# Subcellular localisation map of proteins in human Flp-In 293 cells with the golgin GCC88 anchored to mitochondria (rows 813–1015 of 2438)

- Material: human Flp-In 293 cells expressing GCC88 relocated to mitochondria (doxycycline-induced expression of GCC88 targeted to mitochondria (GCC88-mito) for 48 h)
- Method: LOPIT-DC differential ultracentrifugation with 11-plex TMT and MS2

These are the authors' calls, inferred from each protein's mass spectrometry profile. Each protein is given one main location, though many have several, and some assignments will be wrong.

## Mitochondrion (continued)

| gene | protein name | note |
| --- | --- | --- |
| ACADSB | Short/branched chain specific acyl-CoA dehydrogenase, mitochondrial |  |
| ACADVL | Very long-chain specific acyl-CoA dehydrogenase, mitochondrial |  |
| ACO2 | Aconitate hydratase, mitochondrial |  |
| ACOT1 | Acyl-coenzyme A thioesterase 1 | annotated in UniProt as cytoplasm and cytosol |
| ACOT13 | Acyl-coenzyme A thioesterase 13 |  |
| ACOT9 | Acyl-coenzyme A thioesterase 9, mitochondrial |  |
| ACP6 | Lysophosphatidic acid phosphatase type 6 |  |
| ACSF2 | Medium-chain acyl-CoA ligase ACSF2, mitochondrial |  |
| ACSF3 | Malonate--CoA ligase ACSF3, mitochondrial |  |
| ACSS1 | Acetyl-coenzyme A synthetase 2-like, mitochondrial |  |
| ACSS3 | Acyl-CoA synthetase short-chain family member 3, mitochondrial |  |
| AFG3L2 | Mitochondrial inner membrane m-AAA protease component AFG3L2 |  |
| AGK | Acylglycerol kinase, mitochondrial |  |
| AGPAT5 | 1-acyl-sn-glycerol-3-phosphate acyltransferase epsilon |  |
| AK2 | Adenylate kinase 2, mitochondrial |  |
| AK3 | GTP:AMP phosphotransferase AK3, mitochondrial |  |
| AK4 | Adenylate kinase 4, mitochondrial |  |
| AKAP1 | A-kinase anchor protein 1, mitochondrial |  |
| ALAS1 | 5-aminolevulinate synthase, non-specific, mitochondrial |  |
| ALDH1B1 | Aldehyde dehydrogenase X, mitochondrial |  |
| ALDH2 | Aldehyde dehydrogenase, mitochondrial |  |
| ALDH4A1 | Delta-1-pyrroline-5-carboxylate dehydrogenase, mitochondrial |  |
| ALDH5A1 | Succinate-semialdehyde dehydrogenase, mitochondrial |  |
| ALDH6A1 | Methylmalonate-semialdehyde/malonate-semialdehyde dehydrogenase [acylating], mitochondrial |  |
| ALDH7A1 | Alpha-aminoadipic semialdehyde dehydrogenase |  |
| ALKBH1 | Nucleic acid dioxygenase ALKBH1 |  |
| APOO | MICOS complex subunit MIC26 |  |
| APOOL | MICOS complex subunit MIC27 |  |
| ARG2 | Arginase-2, mitochondrial |  |
| ARL10 | ADP-ribosylation factor-like protein 10 |  |
| ARMC1 | Armadillo repeat-containing protein 1 |  |
| ARMC10 | Armadillo repeat-containing protein 10 |  |
| ARMCX2 | Armadillo repeat-containing X-linked protein 2 |  |
| ARMCX3 | Armadillo repeat-containing X-linked protein 3 |  |
| ATAD1 | Outer mitochondrial transmembrane helix translocase |  |
| ATP5F1A | ATP synthase F(1) complex subunit alpha, mitochondrial |  |
| ATP5F1B | ATP synthase F(1) complex subunit beta, mitochondrial |  |
| ATP5F1C | ATP synthase F(1) complex subunit gamma, mitochondrial |  |
| ATP5F1D | ATP synthase F(1) complex subunit delta, mitochondrial |  |
| ATP5IF1 | ATPase inhibitor, mitochondrial |  |
| ATP5ME | ATP synthase F(0) complex subunit e, mitochondrial |  |
| ATP5MF | ATP synthase F(0) complex subunit f, mitochondrial |  |
| ATP5MG | ATP synthase F(0) complex subunit g, mitochondrial |  |
| ATP5MK | ATP synthase F(0) complex subunit k, mitochondrial |  |
| ATP5PB | ATP synthase peripheral stalk subunit b, mitochondrial |  |
| ATP5PD | ATP synthase peripheral stalk subunit d, mitochondrial |  |
| ATP5PF | ATP synthase peripheral stalk subunit F6, mitochondrial |  |
| ATP5PO | ATP synthase peripheral stalk subunit OSCP, mitochondrial |  |
| ATPAF1 | ATP synthase mitochondrial F1 complex assembly factor 1 |  |
| ATPAF2 | ATP synthase mitochondrial F1 complex assembly factor 2 |  |
| AUH | Methylglutaconyl-CoA hydratase, mitochondrial |  |
| BAK1 | Bcl-2 homologous antagonist/killer |  |
| BAX | Apoptosis regulator BAX |  |
| BCAT2 | Branched-chain-amino-acid aminotransferase, mitochondrial |  |
| BCKDHB | 2-oxoisovalerate dehydrogenase subunit beta, mitochondrial |  |
| BCKDK | Branched-chain alpha-ketoacid dehydrogenase kinase |  |
| BCL2L13 | Bcl-2-like protein 13 |  |
| BCS1L | Mitochondrial chaperone BCS1 |  |
| BOLA3 | BolA-like protein 3 |  |
| BPHL | Serine hydrolase BPHL |  |
| C8orf82 | UPF0598 protein C8orf82 |  |
| CARS2 | Probable cysteine--tRNA ligase, mitochondrial |  |
| CBR4 | 3-oxoacyl-[acyl-carrier-protein] reductase |  |
| CCDC127 | Coiled-coil domain-containing protein 127 |  |
| CCDC51 | Mitochondrial potassium channel |  |
| CCDC90B | Coiled-coil domain-containing protein 90B, mitochondrial |  |
| CDK5RAP1 | Mitochondrial tRNA methylthiotransferase CDK5RAP1 |  |
| CHCHD1 | Small ribosomal subunit protein mS37 |  |
| CHCHD10 | Coiled-coil-helix-coiled-coil-helix domain-containing protein 10, mitochondrial |  |
| CHCHD2 | Coiled-coil-helix-coiled-coil-helix domain-containing protein 2 |  |
| CHCHD3 | MICOS complex subunit MIC19 |  |
| CHCHD4 | Mitochondrial intermembrane space import and assembly protein 40 |  |
| CHCHD5 | Coiled-coil-helix-coiled-coil-helix domain-containing protein 5 |  |
| CHCHD6 | MICOS complex subunit MIC25 |  |
| CISD1 | CDGSH iron-sulfur domain-containing protein 1 |  |
| CKMT1A | Creatine kinase U-type, mitochondrial |  |
| CLPB | Mitochondrial disaggregase |  |
| CLPP | ATP-dependent Clp protease proteolytic subunit, mitochondrial |  |
| CLPX | ATP-dependent clpX-like chaperone, mitochondrial |  |
| CLYBL | Citramalyl-CoA lyase, mitochondrial |  |
| COA1 | Cytochrome c oxidase assembly factor 1 homolog |  |
| COA3 | Cytochrome c oxidase assembly factor 3 homolog, mitochondrial |  |
| COA4 | Cytochrome c oxidase assembly factor 4 homolog, mitochondrial |  |
| COA5 | Cytochrome c oxidase assembly factor 5 |  |
| COA6 | Cytochrome c oxidase assembly factor 6 homolog |  |
| COA7 | Cytochrome c oxidase assembly factor 7 |  |
| COMTD1 | Catechol O-methyltransferase domain-containing protein 1 | annotated in UniProt as membrane |
| COQ3 | Ubiquinone biosynthesis O-methyltransferase, mitochondrial |  |
| COQ5 | 2-methoxy-6-polyprenyl-1,4-benzoquinol methylase, mitochondrial |  |
| COQ6 | Ubiquinone biosynthesis monooxygenase COQ6, mitochondrial |  |
| COQ7 | NADPH-dependent 3-demethoxyubiquinone 3-hydroxylase, mitochondrial |  |
| COQ8A | Atypical kinase COQ8A, mitochondrial |  |
| COQ8B | Atypical kinase COQ8B, mitochondrial |  |
| COQ9 | Ubiquinone biosynthesis protein COQ9, mitochondrial |  |
| COX11 | Cytochrome c oxidase assembly protein COX11, mitochondrial |  |
| COX15 | Heme A synthase COX15 |  |
| COX17 | Cytochrome c oxidase copper chaperone |  |
| COX18 | Cytochrome c oxidase assembly protein COX18, mitochondrial |  |
| COX19 | Cytochrome c oxidase assembly protein COX19 |  |
| COX4I1 | Cytochrome c oxidase subunit 4 isoform 1, mitochondrial |  |
| COX5A | Cytochrome c oxidase subunit 5A, mitochondrial |  |
| COX5B | Cytochrome c oxidase subunit 5B, mitochondrial |  |
| COX6B1 | Cytochrome c oxidase subunit 6B1 |  |
| COX6C | Cytochrome c oxidase subunit 6C |  |
| COX7A2 | Cytochrome c oxidase subunit 7A2, mitochondrial |  |
| COX7A2L | Cytochrome c oxidase subunit 7A2-like, mitochondrial |  |
| COX7C | Cytochrome c oxidase subunit 7C, mitochondrial |  |
| CPOX | Oxygen-dependent coproporphyrinogen-III oxidase, mitochondrial |  |
| CPT2 | Carnitine O-palmitoyltransferase 2, mitochondrial |  |
| CRAT | Carnitine O-acetyltransferase |  |
| CRYZ | Quinone oxidoreductase | annotated in UniProt as cytoplasm |
| CS | Citrate synthase, mitochondrial |  |
| CYB5R1 | NADH-cytochrome b5 reductase 1 | annotated in UniProt as membrane |
| CYC1 | Cytochrome c1, heme protein, mitochondrial |  |
| CYCS | Cytochrome c |  |
| DAP3 | Small ribosomal subunit protein mS29 |  |
| DARS2 | Aspartate--tRNA ligase, mitochondrial |  |
| DBT | Lipoamide acyltransferase component of branched-chain alpha-keto acid dehydrogenase complex, mitochondrial |  |
| DCXR | L-xylulose reductase | annotated in UniProt as membrane |
| DDX28 | Probable ATP-dependent RNA helicase DDX28 |  |
| DGUOK | Deoxyguanosine kinase, mitochondrial |  |
| DHODH | Dihydroorotate dehydrogenase (quinone), mitochondrial |  |
| DHTKD1 | 2-oxoadipate dehydrogenase complex component E1 |  |
| DIABLO | Diablo IAP-binding mitochondrial protein |  |
| DLAT | Dihydrolipoyllysine-residue acetyltransferase component of pyruvate dehydrogenase complex, mitochondrial |  |
| DLD | Dihydrolipoyl dehydrogenase, mitochondrial |  |
| DLST | Dihydrolipoyllysine-residue succinyltransferase component of 2-oxoglutarate dehydrogenase complex, mitochondrial |  |
| DMAC2L | ATP synthase subunit s, mitochondrial |  |
| DNAJA3 | DnaJ homolog subfamily A member 3, mitochondrial |  |
| DNAJC11 | DnaJ homolog subfamily C member 11 |  |
| DNAJC19 | Mitochondrial import inner membrane translocase subunit TIM14 |  |
| EARS2 | Nondiscriminating glutamyl-tRNA synthetase EARS2, mitochondrial |  |
| ECH1 | Delta(3,5)-Delta(2,4)-dienoyl-CoA isomerase, mitochondrial |  |
| ECHS1 | Enoyl-CoA hydratase, mitochondrial |  |
| ECI1 | Enoyl-CoA delta isomerase 1, mitochondrial |  |
| ECSIT | Evolutionarily conserved signaling intermediate in Toll pathway, mitochondrial |  |
| ENDOG | Endonuclease G, mitochondrial |  |
| ERAL1 | GTPase Era, mitochondrial |  |
| ETFA | Electron transfer flavoprotein subunit alpha, mitochondrial |  |
| ETFB | Electron transfer flavoprotein subunit beta |  |
| ETFDH | Electron transfer flavoprotein-ubiquinone oxidoreductase, mitochondrial |  |
| ETHE1 | Persulfide dioxygenase ETHE1, mitochondrial |  |
| EXD2 | Exonuclease 3'-5' domain-containing protein 2 |  |
| EXOG | Nuclease EXOG, mitochondrial |  |
| FAHD1 | Oxaloacetate tautomerase FAHD1, mitochondrial |  |
| FAHD2A | Oxaloacetate tautomerase FAHD2A, mitochondrial |  |
| FAM136A | Protein FAM136A |  |
| FAM162A | Protein FAM162A |  |
| FAM210A | Protein FAM210A |  |
| FAM210B | Protein FAM210B, mitochondrial |  |
| FARS2 | Phenylalanine--tRNA ligase, mitochondrial |  |
| FASTKD1 | FAST kinase domain-containing protein 1, mitochondrial |  |
| FASTKD2 | FAST kinase domain-containing protein 2, mitochondrial |  |
| FASTKD3 | FAST kinase domain-containing protein 3, mitochondrial |  |
| FASTKD5 | FAST kinase domain-containing protein 5, mitochondrial |  |
| FDX1 | Adrenodoxin, mitochondrial |  |
| FDXR | NADPH:adrenodoxin oxidoreductase, mitochondrial |  |
| FECH | Ferrochelatase, mitochondrial |  |
| FH | Fumarate hydratase, mitochondrial |  |
| FLAD1 | FAD synthase |  |
| FOXRED1 | FAD-dependent oxidoreductase domain-containing protein 1 |  |
| FUNDC1 | FUN14 domain-containing protein 1 |  |
| FUNDC2 | FUN14 domain-containing protein 2 |  |
| FXN | Frataxin, mitochondrial |  |
| GADD45GIP1 | Large ribosomal subunit protein mL64 |  |
| GATB | Glutamyl-tRNA(Gln) amidotransferase subunit B, mitochondrial |  |
| GATC | Glutamyl-tRNA(Gln) amidotransferase subunit C, mitochondrial |  |
| GCAT | 2-amino-3-ketobutyrate coenzyme A ligase, mitochondrial |  |
| GCC1 | GRIP and coiled-coil domain-containing protein 1 | annotated in UniProt as cytoplasm and Golgi |
| GCDH | Glutaryl-CoA dehydrogenase, mitochondrial |  |
| GCSH | Glycine cleavage system H protein, mitochondrial |  |
| GDAP1 | Ganglioside-induced differentiation-associated protein 1 |  |
| GFER | FAD-linked sulfhydryl oxidase ALR |  |
| GFM1 | Elongation factor G, mitochondrial |  |
| GFM2 | Ribosome-releasing factor 2, mitochondrial |  |
| GHITM | Growth hormone-inducible transmembrane protein |  |
| GK | Glycerol kinase |  |
| GLDC | Glycine dehydrogenase (decarboxylating), mitochondrial |  |
| GLRX5 | Glutaredoxin-related protein 5, mitochondrial |  |
| GLS | Glutaminase kidney isoform, mitochondrial |  |
| GLUD1 | Glutamate dehydrogenase 1, mitochondrial |  |
| GOT2 | Aspartate aminotransferase, mitochondrial |  |
| GPD2 | Glycerol-3-phosphate dehydrogenase, mitochondrial |  |
| GPT2 | Alanine aminotransferase 2 |  |
| GPX1 | Glutathione peroxidase 1 |  |
| GRPEL2 | GrpE protein homolog 2, mitochondrial |  |
| GRSF1 | G-rich sequence factor 1 |  |
| GTPBP10 | GTP-binding protein 10 | annotated in UniProt as nucleus and nucleolus |
| GTPBP3 | 5-taurinomethyluridine-[tRNA] synthase subunit GTPB3, mitochondrial |  |
| GTPBP6 | Putative GTP-binding protein 6 |  |
| GUF1 | Translation factor GUF1, mitochondrial |  |
| GUK1 | Guanylate kinase |  |
| HADH | Hydroxyacyl-coenzyme A dehydrogenase, mitochondrial |  |
| HADHA | Trifunctional enzyme subunit alpha, mitochondrial |  |
| HADHB | Trifunctional enzyme subunit beta, mitochondrial |  |
| HARS2 | Histidine--tRNA ligase, mitochondrial |  |
| HAX1 | HCLS1-associated protein X-1 |  |
| HCCS | Holocytochrome c-type synthase |  |
| HDHD3 | Haloacid dehalogenase-like hydrolase domain-containing protein 3 |  |
| HDHD5 | Haloacid dehalogenase-like hydrolase domain-containing 5 |  |
| HIBADH | 3-hydroxyisobutyrate dehydrogenase, mitochondrial |  |
| HIBCH | 3-hydroxyisobutyryl-CoA hydrolase, mitochondrial |  |
| HIGD2A | HIG1 domain family member 2A, mitochondrial |  |